**Arabidopsis thaliana PDE318 – GTP-binding protein, putative**

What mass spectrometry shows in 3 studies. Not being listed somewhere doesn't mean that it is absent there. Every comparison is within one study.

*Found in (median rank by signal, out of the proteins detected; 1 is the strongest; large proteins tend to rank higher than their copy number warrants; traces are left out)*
whole plant  rank 2700 of 10000 (1 study)
seedling  rank 4600 of 6800 (1 study)

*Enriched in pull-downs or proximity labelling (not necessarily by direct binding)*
AtGRP7 RNA-bait pull-down vs empty beads — pull-downs with beads from nucleoplasmic protein extract of Arabidopsis thaliana — 2.2× (n=4)